**Effect of a brief amphotericin B exposure on the proteome of a multidrug-resistant Candida auris isolate**

Amphotericin B is a polyene antifungal that binds ergosterol and disrupts the fungal plasma membrane. A multidrug-resistant clinical isolate of Candida auris, which tolerates amphotericin B better than sensitive isolates, was grown in buffered RPMI medium. It was exposed to 0.5 µg/ml of the drug for 2 hours and compared with untreated cells by whole-cell proteomics.

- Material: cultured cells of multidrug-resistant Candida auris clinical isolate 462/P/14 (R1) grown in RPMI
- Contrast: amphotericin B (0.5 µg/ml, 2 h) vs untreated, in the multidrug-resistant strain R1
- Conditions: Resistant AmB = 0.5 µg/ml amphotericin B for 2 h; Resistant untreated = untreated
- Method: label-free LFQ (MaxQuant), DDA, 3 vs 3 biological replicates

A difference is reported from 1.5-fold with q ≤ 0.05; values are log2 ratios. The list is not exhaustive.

Of 3468 proteins tested, 103 were higher and 113 lower in “Resistant AmB” than in “Resistant untreated”.

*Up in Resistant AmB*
{"Symbol": "B9J08_001552", "Name": "Arrestin_N domain-containing protein", "Log2 ratio": "+7.2", "Same direction in": "3/3"}
{"Symbol": "B9J08_004798", "Name": "Ornithine carbamoyltransferase", "Log2 ratio": "+3.7", "Same direction in": "3/3"}
{"Symbol": "B9J08_000686", "Name": "Citrulline--aspartate ligase", "Log2 ratio": "+2.4", "Same direction in": "3/3"}
{"Symbol": "B9J08_002878", "Name": "Phenazine biosynthesis protein PhzF family", "Log2 ratio": "+2.3", "Same direction in": "3/3"}
{"Symbol": "B9J08_001899", "Name": "Multi drug resistance-associated protein", "Log2 ratio": "+2.2", "Same direction in": "3/3"}
{"Symbol": "B9J08_004898", "Name": "Major facilitator superfamily (MFS) profile domain-containing protein", "Log2 ratio": "+2.1", "Same direction in": "3/3"}
{"Symbol": "B9J08_003706", "Name": "Reverse transcriptase domain-containing protein", "Log2 ratio": "+1.9", "Same direction in": "3/3"}
{"Symbol": "B9J08_001624", "Name": "Isoleucyl-tRNA synthetase", "Log2 ratio": "+1.7", "Same direction in": "3/3"}
{"Symbol": "B9J08_005430", "Name": "ABC transporter domain-containing protein", "Log2 ratio": "+1.7", "Same direction in": "3/3"}
{"Symbol": "B9J08_003722", "Name": "Homocitrate synthase", "Log2 ratio": "+1.6", "Same direction in": "3/3"}
{"Symbol": "B9J08_004009", "Name": "Ribonuclease Z", "Log2 ratio": "+1.6", "Same direction in": "3/3"}
{"Symbol": "B9J08_004859", "Name": "Peptidyl-tRNA hydrolase", "Log2 ratio": "+1.5", "Same direction in": "3/3"}
{"Symbol": "B9J08_004561", "Name": "Glutamine synthetase", "Log2 ratio": "+1.5", "Same direction in": "3/3"}
{"Symbol": "B9J08_004449", "Name": "Uncharacterized protein", "Log2 ratio": "+1.5", "Same direction in": "3/3"}
{"Symbol": "B9J08_005513", "Name": "Alcohol acetyltransferase", "Log2 ratio": "+1.5", "Same direction in": "3/3"}
{"Symbol": "B9J08_001833", "Name": "WD_REPEATS_REGION domain-containing protein", "Log2 ratio": "+1.4", "Same direction in": "3/3"}
{"Symbol": "B9J08_001502", "Name": "bVLRF1 domain-containing protein", "Log2 ratio": "+1.4", "Same direction in": "3/3"}
{"Symbol": "B9J08_001277", "Name": "2-isopropylmalate synthase", "Log2 ratio": "+1.4", "Same direction in": "3/3"}
{"Symbol": "B9J08_002173", "Name": "Potassium/sodium efflux P-type ATPase, fungal-type", "Log2 ratio": "+1.3", "Same direction in": "3/3"}
{"Symbol": "B9J08_005360", "Name": "AA_permease domain-containing protein", "Log2 ratio": "+1.3", "Same direction in": "3/3"}
{"Symbol": "TIF6", "Name": "Eukaryotic translation initiation factor 6", "Log2 ratio": "+1.3", "Same direction in": "3/3"}
{"Symbol": "B9J08_000740", "Name": "Glutamate dehydrogenase", "Log2 ratio": "+1.3", "Same direction in": "3/3"}
{"Symbol": "B9J08_004378", "Name": "Uncharacterized protein", "Log2 ratio": "+1.2", "Same direction in": "3/3"}
{"Symbol": "B9J08_001672", "Name": "Amino acid permease/ SLC12A domain-containing protein", "Log2 ratio": "+1.2", "Same direction in": "3/3"}
{"Symbol": "B9J08_000220", "Name": "DUF3533 domain-containing protein", "Log2 ratio": "+1.2", "Same direction in": "3/3"}
{"Symbol": "B9J08_002762", "Name": "Inositol-3-phosphate synthase", "Log2 ratio": "+1.2", "Same direction in": "3/3"}
{"Symbol": "B9J08_001756", "Name": "Homoaconitase, mitochondrial", "Log2 ratio": "+1.2", "Same direction in": "3/3"}
{"Symbol": "B9J08_001485", "Name": "Uncharacterized protein", "Log2 ratio": "+1.2", "Same direction in": "3/3"}
{"Symbol": "B9J08_000329", "Name": "Uncharacterized protein", "Log2 ratio": "+1.1", "Same direction in": "2/2"}
{"Symbol": "B9J08_001329", "Name": "CCHC-type domain-containing protein", "Log2 ratio": "+1.1", "Same direction in": "3/3"}
{"Symbol": "BNA1", "Name": "3-hydroxyanthranilate 3,4-dioxygenase", "Log2 ratio": "+1.1", "Same direction in": "3/3"}
{"Symbol": "B9J08_004417", "Name": "4-nitrophenylphosphatase", "Log2 ratio": "+1.1", "Same direction in": "3/3"}
{"Symbol": "B9J08_003213", "Name": "AA_permease domain-containing protein", "Log2 ratio": "+1.1", "Same direction in": "2/2"}
{"Symbol": "B9J08_002453", "Name": "Branched-chain-amino-acid aminotransferase", "Log2 ratio": "+1.1", "Same direction in": "3/3"}
{"Symbol": "B9J08_004688", "Name": "Uncharacterized protein", "Log2 ratio": "+1.0", "Same direction in": "3/3"}
{"Symbol": "B9J08_004596", "Name": "Crossover junction endonuclease MUS81", "Log2 ratio": "+1.0", "Same direction in": "3/3"}
{"Symbol": "B9J08_002231", "Name": "Pyruvate decarboxylase", "Log2 ratio": "+1.0", "Same direction in": "3/3"}
{"Symbol": "B9J08_005231", "Name": "Carbamoyl-phosphate synthase (glutamine-hydrolyzing)", "Log2 ratio": "+1.0", "Same direction in": "3/3"}
{"Symbol": "B9J08_000874", "Name": "Fumarate reductase", "Log2 ratio": "+1.0", "Same direction in": "3/3"}
{"Symbol": "B9J08_001509", "Name": "Uncharacterized protein", "Log2 ratio": "+1.0", "Same direction in": "3/3"}
{"Symbol": "B9J08_004468", "Name": "ferric-chelate reductase (NADPH)", "Log2 ratio": "+1.0", "Same direction in": "3/3"}
{"Symbol": "B9J08_001847", "Name": "Cytochrome b5 heme-binding domain-containing protein", "Log2 ratio": "+1.0", "Same direction in": "3/3"}
{"Symbol": "CIA1", "Name": "Probable cytosolic iron-sulfur protein assembly protein 1", "Log2 ratio": "+0.9", "Same direction in": "2/2"}
{"Symbol": "B9J08_000688", "Name": "JmjC domain-containing histone demethylation protein 1", "Log2 ratio": "+0.9", "Same direction in": "3/3"}
{"Symbol": "B9J08_004331", "Name": "Alcohol dehydrogenase 1", "Log2 ratio": "+0.9", "Same direction in": "3/3"}
{"Symbol": "B9J08_001171", "Name": "PKS_ER domain-containing protein", "Log2 ratio": "+0.9", "Same direction in": "3/3"}
{"Symbol": "B9J08_000409", "Name": "Methylenetetrahydrofolate reductase", "Log2 ratio": "+0.9", "Same direction in": "3/3"}
{"Symbol": "B9J08_001807", "Name": "CASTOR ACT domain-containing protein", "Log2 ratio": "+0.9", "Same direction in": "3/3"}
{"Symbol": "B9J08_004045", "Name": "Anthranilate synthase component 2", "Log2 ratio": "+0.9", "Same direction in": "3/3"}
{"Symbol": "B9J08_000663", "Name": "Uncharacterized protein", "Log2 ratio": "+0.9", "Same direction in": "3/3"}
{"Symbol": "B9J08_003014", "Name": "SRP40_C domain-containing protein", "Log2 ratio": "+0.9", "Same direction in": "3/3"}
{"Symbol": "B9J08_001885", "Name": "60S ribosomal protein L22", "Log2 ratio": "+0.9", "Same direction in": "3/3"}
{"Symbol": "B9J08_004024", "Name": "Nuclear transport factor 2", "Log2 ratio": "+0.9", "Same direction in": "3/3"}
{"Symbol": "B9J08_003306", "Name": "Glyceraldehyde-3-phosphate dehydrogenase", "Log2 ratio": "+0.9", "Same direction in": "3/3"}
{"Symbol": "B9J08_004644", "Name": "Protein-serine/threonine kinase", "Log2 ratio": "+0.8", "Same direction in": "3/3"}
{"Symbol": "B9J08_000878", "Name": "60S ribosomal protein L33-A", "Log2 ratio": "+0.8", "Same direction in": "3/3"}
{"Symbol": "B9J08_000315", "Name": "EamA domain-containing protein", "Log2 ratio": "+0.8", "Same direction in": "3/3"}
{"Symbol": "B9J08_002708", "Name": "Homoserine O-acetyltransferase", "Log2 ratio": "+0.8", "Same direction in": "3/3"}
{"Symbol": "B9J08_000049", "Name": "Cell wall synthesis protein KRE9", "Log2 ratio": "+0.8", "Same direction in": "3/3"}
{"Symbol": "B9J08_003981", "Name": "Multidrug resistance protein", "Log2 ratio": "+0.8", "Same direction in": "3/3"}
{"Symbol": "B9J08_000908", "Name": "Translation machinery-associated protein 20", "Log2 ratio": "+0.8", "Same direction in": "3/3"}
{"Symbol": "B9J08_000969", "Name": "Potassium/sodium efflux P-type ATPase, fungal-type", "Log2 ratio": "+0.8", "Same direction in": "3/3"}
{"Symbol": "B9J08_000483", "Name": "Heat shock protein SSA1", "Log2 ratio": "+0.7", "Same direction in": "3/3"}
{"Symbol": "B9J08_000382", "Name": "5-methyltetrahydropteroyltriglutamate--homocysteine S-methyltransferase", "Log2 ratio": "+0.7", "Same direction in": "3/3"}
{"Symbol": "B9J08_003882", "Name": "Phospho-2-dehydro-3-deoxyheptonate aldolase", "Log2 ratio": "+0.7", "Same direction in": "3/3"}
{"Symbol": "MED18", "Name": "Mediator of RNA polymerase II transcription subunit 18", "Log2 ratio": "+0.7", "Same direction in": "3/3"}
{"Symbol": "B9J08_004814", "Name": "tRNA pseudouridine(32) synthase", "Log2 ratio": "+0.7", "Same direction in": "3/3"}
{"Symbol": "B9J08_003708", "Name": "Diadenosine tetraphosphate synthetase", "Log2 ratio": "+0.7", "Same direction in": "3/3"}
{"Symbol": "B9J08_000607", "Name": "Major facilitator superfamily (MFS) profile domain-containing protein", "Log2 ratio": "+0.7", "Same direction in": "3/3"}
{"Symbol": "B9J08_003840", "Name": "Chorismate mutase", "Log2 ratio": "+0.7", "Same direction in": "3/3"}
{"Symbol": "B9J08_004984", "Name": "Uncharacterized protein", "Log2 ratio": "+0.7", "Same direction in": "3/3"}
{"Symbol": "B9J08_003342", "Name": "AMMECR1 domain-containing protein", "Log2 ratio": "+0.7", "Same direction in": "3/3"}
{"Symbol": "B9J08_005184", "Name": "Peptide hydrolase", "Log2 ratio": "+0.7", "Same direction in": "3/3"}
{"Symbol": "B9J08_005129", "Name": "Proteasome subunit alpha type-5", "Log2 ratio": "+0.7", "Same direction in": "3/3"}
{"Symbol": "B9J08_003495", "Name": "Protein-serine/threonine phosphatase", "Log2 ratio": "+0.7", "Same direction in": "3/3"}
{"Symbol": "B9J08_000936", "Name": "LicD/FKTN/FKRP nucleotidyltransferase domain-containing protein", "Log2 ratio": "+0.7", "Same direction in": "3/3"}
{"Symbol": "B9J08_002254", "Name": "Transcriptional regulator", "Log2 ratio": "+0.7", "Same direction in": "3/3"}
{"Symbol": "B9J08_004359", "Name": "Pyrimidine 5-nucleotidase", "Log2 ratio": "+0.7", "Same direction in": "3/3"}
{"Symbol": "B9J08_003791", "Name": "Serine hydroxymethyltransferase", "Log2 ratio": "+0.7", "Same direction in": "3/3"}
{"Symbol": "B9J08_004048", "Name": "Phosphatidylinositol transfer protein SFH5", "Log2 ratio": "+0.7", "Same direction in": "3/3"}
{"Symbol": "B9J08_004781", "Name": "3-isopropylmalate dehydratase", "Log2 ratio": "+0.7", "Same direction in": "3/3"}
{"Symbol": "B9J08_002469", "Name": "Carbamoyl-phosphate synthase arginine-specific large chain", "Log2 ratio": "+0.7", "Same direction in": "3/3"}
{"Symbol": "B9J08_000186", "Name": "D-ribose-5-phosphate ketol-isomerase", "Log2 ratio": "+0.7", "Same direction in": "3/3"}
{"Symbol": "B9J08_000465", "Name": "Chorismate synthase", "Log2 ratio": "+0.7", "Same direction in": "3/3"}
{"Symbol": "B9J08_004991", "Name": "Uncharacterized protein", "Log2 ratio": "+0.7", "Same direction in": "3/3"}
{"Symbol": "B9J08_005397", "Name": "Cytosine deaminase", "Log2 ratio": "+0.7", "Same direction in": "3/3"}
{"Symbol": "B9J08_005153", "Name": "60S ribosomal protein L8", "Log2 ratio": "+0.7", "Same direction in": "3/3"}
{"Symbol": "B9J08_002537", "Name": "Methyltransf_11 domain-containing protein", "Log2 ratio": "+0.6", "Same direction in": "3/3"}
{"Symbol": "B9J08_001473", "Name": "WD_REPEATS_REGION domain-containing protein", "Log2 ratio": "+0.6", "Same direction in": "3/3"}
{"Symbol": "B9J08_002627", "Name": "D-xylulose reductase", "Log2 ratio": "+0.6", "Same direction in": "3/3"}
{"Symbol": "B9J08_000593", "Name": "SH3 domain-containing protein", "Log2 ratio": "+0.6", "Same direction in": "3/3"}
{"Symbol": "B9J08_002249", "Name": "MFS domain-containing protein", "Log2 ratio": "+0.6", "Same direction in": "3/3"}
{"Symbol": "B9J08_003874", "Name": "Imidazole glycerol phosphate synthase hisHF", "Log2 ratio": "+0.6", "Same direction in": "3/3"}
{"Symbol": "B9J08_003225", "Name": "cystathionine gamma-synthase", "Log2 ratio": "+0.6", "Same direction in": "3/3"}
{"Symbol": "B9J08_001999", "Name": "Aspartate-tRNA ligase", "Log2 ratio": "+0.6", "Same direction in": "3/3"}
{"Symbol": "B9J08_004748", "Name": "Uncharacterized protein", "Log2 ratio": "+0.6", "Same direction in": "3/3"}
{"Symbol": "B9J08_005381", "Name": "Protein kinase domain-containing protein", "Log2 ratio": "+0.6", "Same direction in": "3/3"}
{"Symbol": "B9J08_002303", "Name": "Acetylglutamate kinase", "Log2 ratio": "+0.6", "Same direction in": "3/3"}
{"Symbol": "B9J08_002807", "Name": "O-acyltransferase", "Log2 ratio": "+0.6", "Same direction in": "3/3"}
{"Symbol": "B9J08_002380", "Name": "Protein PBN1", "Log2 ratio": "+0.6", "Same direction in": "3/3"}

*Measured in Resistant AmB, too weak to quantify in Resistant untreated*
{"Gene": "B9J08_002171", "Description": "N-acetyltransferase domain-containing protein", "Replicates detected": "3/3"}
{"Gene": "B9J08_004887", "Description": "Uncharacterized protein", "Replicates detected": "3/3"}
{"Gene": "B9J08_000008", "Description": "FAD-binding FR-type domain-containing protein", "Replicates detected": "3/3"}

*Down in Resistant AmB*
{"Gene": "B9J08_001369", "Name": "L-ornithine N(5)-monooxygenase", "Log2 ratio": -3.5, "Same direction in": "3/3"}
{"Gene": "B9J08_000563", "Name": "CobW C-terminal domain-containing protein", "Log2 ratio": -2.9, "Same direction in": "3/3"}
{"Gene": "B9J08_002738", "Name": "WSC domain-containing protein", "Log2 ratio": -2.8, "Same direction in": "2/2"}
{"Gene": "B9J08_002540", "Name": "Opaque-phase-specific protein OP4", "Log2 ratio": -2.3, "Same direction in": "3/3"}
{"Gene": "B9J08_005025", "Name": "Major facilitator superfamily (MFS) profile domain-containing protein", "Log2 ratio": -2.3, "Same direction in": "3/3"}
{"Gene": "B9J08_004850", "Name": "AAA+ ATPase domain-containing protein", "Log2 ratio": -2.2, "Same direction in": "3/3"}
{"Gene": "B9J08_000175", "Name": "Calcium-translocating P-type ATPase, PMCA-type", "Log2 ratio": -2.1, "Same direction in": "3/3"}
{"Gene": "B9J08_002130", "Name": "Proline dehydrogenase", "Log2 ratio": -2.1, "Same direction in": "3/3"}
{"Gene": "B9J08_003550", "Name": "Uncharacterized protein", "Log2 ratio": -2.0, "Same direction in": "3/3"}
{"Gene": "B9J08_003223", "Name": "Opaque-phase-specific protein OP4", "Log2 ratio": -2.0, "Same direction in": "2/2"}
{"Gene": "B9J08_001978", "Name": "Uncharacterized protein", "Log2 ratio": -1.8, "Same direction in": "3/3"}
{"Gene": "B9J08_005332", "Name": "Metallophos domain-containing protein", "Log2 ratio": -1.8, "Same direction in": "3/3"}
{"Gene": "B9J08_003521", "Name": "Peptide hydrolase", "Log2 ratio": -1.8, "Same direction in": "3/3"}
{"Gene": "B9J08_002666", "Name": "Amino acid permease/ SLC12A domain-containing protein", "Log2 ratio": -1.7, "Same direction in": "2/2"}
{"Gene": "B9J08_002434", "Name": "Major facilitator superfamily (MFS) profile domain-containing protein", "Log2 ratio": -1.7, "Same direction in": "3/3"}
{"Gene": "B9J08_004965", "Name": "Ribonucleoside-diphosphate reductase small chain", "Log2 ratio": -1.7, "Same direction in": "3/3"}
{"Gene": "B9J08_004460", "Name": "SH3 domain-containing protein", "Log2 ratio": -1.7, "Same direction in": "3/3"}
{"Gene": "B9J08_005093", "Name": "Sulfhydryl oxidase", "Log2 ratio": -1.6, "Same direction in": "3/3"}
{"Gene": "B9J08_004447", "Name": "Mannosyltransferase", "Log2 ratio": -1.6, "Same direction in": "2/2"}
{"Gene": "B9J08_003996", "Name": "Histone H2A", "Log2 ratio": -1.6, "Same direction in": "3/3"}
{"Gene": "B9J08_005198", "Name": "RGS domain-containing protein", "Log2 ratio": -1.5, "Same direction in": "3/3"}
{"Gene": "B9J08_004148", "Name": "Uncharacterized protein", "Log2 ratio": -1.5, "Same direction in": "3/3"}
{"Gene": "B9J08_000855", "Name": "Histone H1", "Log2 ratio": -1.5, "Same direction in": "3/3"}
{"Gene": "B9J08_000059", "Name": "Peroxisome assembly protein 22", "Log2 ratio": -1.5, "Same direction in": "3/3"}
{"Gene": "B9J08_005568", "Name": "Major facilitator superfamily (MFS) profile domain-containing protein", "Log2 ratio": -1.5, "Same direction in": "2/2"}
{"Gene": "B9J08_000997", "Name": "Nucleotide-diphospho-sugar transferase", "Log2 ratio": -1.5, "Same direction in": "3/3"}
{"Gene": "B9J08_005098", "Name": "GLC7-interacting protein 3", "Log2 ratio": -1.5, "Same direction in": "3/3"}
{"Gene": "B9J08_003231", "Name": "Carn_acyltransf domain-containing protein", "Log2 ratio": -1.4, "Same direction in": "3/3"}
{"Gene": "B9J08_002187", "Name": "MATE efflux family protein", "Log2 ratio": -1.3, "Same direction in": "2/2"}
{"Gene": "B9J08_005144", "Name": "Histone H2A", "Log2 ratio": -1.3, "Same direction in": "3/3"}
{"Gene": "B9J08_003998", "Name": "Acetyl-coenzyme A synthetase", "Log2 ratio": -1.3, "Same direction in": "3/3"}
{"Gene": "B9J08_002352", "Name": "Magnesium-dependent phosphatase-1", "Log2 ratio": -1.3, "Same direction in": "3/3"}
{"Gene": "B9J08_000457", "Name": "Uncharacterized protein", "Log2 ratio": -1.2, "Same direction in": "3/3"}
{"Gene": "B9J08_002618", "Name": "Lon protease homolog 2, peroxisomal", "Log2 ratio": -1.2, "Same direction in": "2/2"}
{"Gene": "B9J08_002073", "Name": "Histone H4", "Log2 ratio": -1.2, "Same direction in": "3/3"}
{"Gene": "B9J08_002067", "Name": "Amino acid permease/ SLC12A domain-containing protein", "Log2 ratio": -1.2, "Same direction in": "3/3"}
{"Gene": "B9J08_001248", "Name": "Uncharacterized protein", "Log2 ratio": -1.2, "Same direction in": "2/2"}
{"Gene": "B9J08_002761", "Name": "Chitinase", "Log2 ratio": -1.2, "Same direction in": "3/3"}
{"Gene": "B9J08_001831", "Name": "Uncharacterized protein", "Log2 ratio": -1.2, "Same direction in": "3/3"}
{"Gene": "B9J08_005437", "Name": "SCP domain-containing protein", "Log2 ratio": -1.2, "Same direction in": "3/3"}
{"Gene": "B9J08_003816", "Name": "Serine/threonine-protein phosphatase 2A activator", "Log2 ratio": -1.1, "Same direction in": "3/3"}
{"Gene": "B9J08_001887", "Name": "5-aminolevulinate synthase", "Log2 ratio": -1.1, "Same direction in": "3/3"}
{"Gene": "B9J08_000367", "Name": "Methylsterol monooxygenase", "Log2 ratio": -1.1, "Same direction in": "3/3"}
{"Gene": "B9J08_005328", "Name": "Glucosamine 6-phosphate N-acetyltransferase", "Log2 ratio": -1.1, "Same direction in": "3/3"}
{"Gene": "B9J08_005265", "Name": "CFEM domain-containing protein", "Log2 ratio": -1.1, "Same direction in": "3/3"}
{"Gene": "B9J08_002250", "Name": "Major facilitator superfamily (MFS) profile domain-containing protein", "Log2 ratio": -1.1, "Same direction in": "3/3"}
{"Gene": "B9J08_003468", "Name": "Uncharacterized protein", "Log2 ratio": -1.0, "Same direction in": "2/2"}
{"Gene": "B9J08_003612", "Name": "Acyl-CoA desaturase", "Log2 ratio": -1.0, "Same direction in": "3/3"}
{"Gene": "B9J08_001584", "Name": "Mitochondrial cytochrome c oxidase assembly factor", "Log2 ratio": -1.0, "Same direction in": "3/3"}
{"Gene": "B9J08_002404", "Name": "Probable electron transfer flavoprotein subunit beta", "Log2 ratio": -1.0, "Same direction in": "3/3"}
{"Gene": "B9J08_003408", "Name": "Alcohol acetyltransferase", "Log2 ratio": -1.0, "Same direction in": "3/3"}
{"Gene": "B9J08_003514", "Name": "Protein MET17", "Log2 ratio": -1.0, "Same direction in": "3/3"}
{"Gene": "B9J08_002298", "Name": "Catalase", "Log2 ratio": -1.0, "Same direction in": "3/3"}
{"Gene": "B9J08_001224", "Name": "Flavodoxin-like domain-containing protein", "Log2 ratio": -1.0, "Same direction in": "3/3"}
{"Gene": "ADI1", "Name": "1,2-dihydroxy-3-keto-5-methylthiopentene dioxygenase", "Log2 ratio": -0.9, "Same direction in": "3/3"}
{"Gene": "B9J08_000717", "Name": "Uncharacterized protein", "Log2 ratio": -0.9, "Same direction in": "3/3"}
{"Gene": "B9J08_004176", "Name": "Triacylglycerol lipase", "Log2 ratio": -0.9, "Same direction in": "3/3"}
{"Gene": "B9J08_002226", "Name": "Uncharacterized protein", "Log2 ratio": -0.9, "Same direction in": "3/3"}
{"Gene": "B9J08_001615", "Name": "Peroxin-3", "Log2 ratio": -0.9, "Same direction in": "2/2"}
{"Gene": "B9J08_005552", "Name": "CRAL-TRIO domain-containing protein", "Log2 ratio": -0.9, "Same direction in": "3/3"}
{"Gene": "B9J08_000613", "Name": "Glutamine amidotransferase type-2 domain-containing protein", "Log2 ratio": -0.9, "Same direction in": "3/3"}
{"Gene": "B9J08_002243", "Name": "Uncharacterized protein", "Log2 ratio": -0.9, "Same direction in": "3/3"}
{"Gene": "B9J08_003676", "Name": "Transcription factor IWS1", "Log2 ratio": -0.9, "Same direction in": "3/3"}
{"Gene": "B9J08_003678", "Name": "Mitochondrial carrier protein", "Log2 ratio": -0.9, "Same direction in": "3/3"}
{"Gene": "B9J08_003977", "Name": "Succinate dehydrogenase [ubiquinone] cytochrome b small subunit", "Log2 ratio": -0.9, "Same direction in": "3/3"}
{"Gene": "B9J08_001751", "Name": "Uncharacterized protein", "Log2 ratio": -0.9, "Same direction in": "3/3"}
{"Gene": "B9J08_000410", "Name": "TLDc domain-containing protein", "Log2 ratio": -0.9, "Same direction in": "3/3"}
{"Gene": "B9J08_003869", "Name": "Superoxide dismutase 1 copper chaperone", "Log2 ratio": -0.9, "Same direction in": "3/3"}
{"Gene": "B9J08_001588", "Name": "Cytochrome P450", "Log2 ratio": -0.9, "Same direction in": "3/3"}
{"Gene": "B9J08_000918", "Name": "1,3-beta-glucanosyltransferase", "Log2 ratio": -0.9, "Same direction in": "3/3"}
{"Gene": "B9J08_004661", "Name": "Uncharacterized protein", "Log2 ratio": -0.8, "Same direction in": "3/3"}
{"Gene": "B9J08_000542", "Name": "protein-tyrosine-phosphatase", "Log2 ratio": -0.8, "Same direction in": "2/2"}
{"Gene": "TRM7", "Name": "Putative tRNA (cytidine(32)/guanosine(34)-2-O)-methyltransferase", "Log2 ratio": -0.8, "Same direction in": "3/3"}
{"Gene": "B9J08_003066", "Name": "Type 1 phosphatases regulator", "Log2 ratio": -0.8, "Same direction in": "3/3"}
{"Gene": "B9J08_001626", "Name": "Transcription initiation factor TFIID subunit 2", "Log2 ratio": -0.8, "Same direction in": "3/3"}
{"Gene": "B9J08_004534", "Name": "Uncharacterized protein", "Log2 ratio": -0.8, "Same direction in": "3/3"}
{"Gene": "B9J08_000514", "Name": "DNA repair and recombination protein RAD52", "Log2 ratio": -0.8, "Same direction in": "3/3"}
{"Gene": "B9J08_004678", "Name": "Trafficking protein particle complex subunit 6B", "Log2 ratio": -0.8, "Same direction in": "3/3"}
{"Gene": "B9J08_001422", "Name": "Lipoyl synthase, mitochondrial", "Log2 ratio": -0.8, "Same direction in": "3/3"}
{"Gene": "B9J08_005515", "Name": "DNA polymerase", "Log2 ratio": -0.8, "Same direction in": "3/3"}
{"Gene": "B9J08_000792", "Name": "Uncharacterized protein", "Log2 ratio": -0.8, "Same direction in": "3/3"}
{"Gene": "B9J08_002939", "Name": "Uncharacterized protein", "Log2 ratio": -0.8, "Same direction in": "3/3"}
{"Gene": "B9J08_002349", "Name": "C-22 sterol desaturase ERG5", "Log2 ratio": -0.7, "Same direction in": "3/3"}
{"Gene": "B9J08_001680", "Name": "Uncharacterized protein", "Log2 ratio": -0.7, "Same direction in": "3/3"}
{"Gene": "B9J08_001252", "Name": "Sm domain-containing protein", "Log2 ratio": -0.7, "Same direction in": "3/3"}
{"Gene": "B9J08_004383", "Name": "PH domain-containing protein", "Log2 ratio": -0.7, "Same direction in": "3/3"}
{"Gene": "B9J08_003786", "Name": "COX assembly mitochondrial protein", "Log2 ratio": -0.7, "Same direction in": "3/3"}
{"Gene": "B9J08_004957", "Name": "Ca2+-dependent lipid-binding protein", "Log2 ratio": -0.7, "Same direction in": "3/3"}
{"Gene": "B9J08_004973", "Name": "UBC core domain-containing protein", "Log2 ratio": -0.7, "Same direction in": "3/3"}
{"Gene": "B9J08_004304", "Name": "PhoD-like phosphatase domain-containing protein", "Log2 ratio": -0.7, "Same direction in": "3/3"}
{"Gene": "B9J08_003242", "Name": "DNA-directed RNA polymerase", "Log2 ratio": -0.7, "Same direction in": "3/3"}
{"Gene": "B9J08_002035", "Name": "Uncharacterized protein", "Log2 ratio": -0.7, "Same direction in": "3/3"}
{"Gene": "B9J08_003499", "Name": "Nitrogen regulatory protein areA GATA-like domain-containing protein", "Log2 ratio": -0.7, "Same direction in": "3/3"}
{"Gene": "B9J08_004872", "Name": "LYC1 C-terminal domain-containing protein", "Log2 ratio": -0.7, "Same direction in": "3/3"}
{"Gene": "B9J08_002165", "Name": "Uncharacterized protein", "Log2 ratio": -0.7, "Same direction in": "3/3"}
{"Gene": "B9J08_001071", "Name": "Signal recognition particle subunit SRP72", "Log2 ratio": -0.7, "Same direction in": "3/3"}
{"Gene": "B9J08_005185", "Name": "J domain-containing protein", "Log2 ratio": -0.7, "Same direction in": "3/3"}
{"Gene": "B9J08_003173", "Name": "Uncharacterized protein", "Log2 ratio": -0.7, "Same direction in": "3/3"}
{"Gene": "B9J08_001693", "Name": "DNA polymerase epsilon catalytic subunit", "Log2 ratio": -0.6, "Same direction in": "3/3"}
{"Gene": "TAH18", "Name": "NADPH-dependent diflavin oxidoreductase 1", "Log2 ratio": -0.6, "Same direction in": "3/3"}
{"Gene": "B9J08_004822", "Name": "BZIP domain-containing protein", "Log2 ratio": -0.6, "Same direction in": "3/3"}
{"Gene": "B9J08_001565", "Name": "Glutaredoxin domain-containing protein", "Log2 ratio": -0.6, "Same direction in": "3/3"}
{"Gene": "B9J08_004448", "Name": "Major facilitator superfamily (MFS) profile domain-containing protein", "Log2 ratio": -0.6, "Same direction in": "3/3"}
{"Gene": "B9J08_004192", "Name": "NAD-specific glutamate dehydrogenase", "Log2 ratio": -0.6, "Same direction in": "3/3"}
{"Gene": "ALG14", "Name": "UDP-N-acetylglucosamine transferase subunit ALG14", "Log2 ratio": -0.6, "Same direction in": "3/3"}
{"Gene": "B9J08_005062", "Name": "Amidase", "Log2 ratio": -0.6, "Same direction in": "3/3"}
{"Gene": "B9J08_005498", "Name": "Alpha/beta hydrolase fold-3 domain-containing protein", "Log2 ratio": -0.6, "Same direction in": "3/3"}
{"Gene": "B9J08_002483", "Name": "RNA helicase", "Log2 ratio": -0.6, "Same direction in": "3/3"}
{"Gene": "B9J08_003251", "Name": "Glucan 1,3-beta-glucosidase", "Log2 ratio": -0.6, "Same direction in": "3/3"}
{"Gene": "B9J08_000700", "Name": "Uncharacterized protein", "Log2 ratio": -0.6, "Same direction in": "3/3"}

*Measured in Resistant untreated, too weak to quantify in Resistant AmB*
{"Gene": "B9J08_002789", "Description": "Metal ion transporter", "Replicates detected": "3/3"}
{"Gene": "B9J08_001155", "Description": "Hyphal_reg_CWP domain-containing protein", "Replicates detected": "3/3"}
{"Gene": "B9J08_002646", "Description": "MFS domain-containing protein", "Replicates detected": "3/3"}

Amino acid biosynthesis enzymes rise with the drug: arginine (ornithine carbamoyltransferase, argininosuccinate synthase), lysine (homocitrate synthase, homoaconitase) and leucine (2-isopropylmalate synthase). So do an arrestin-domain protein and several transporters, including a multidrug resistance-associated ABC protein and an MFS-family carrier. L-ornithine N5-monooxygenase, opaque-phase-specific OP4 proteins, proline dehydrogenase and some histones decrease.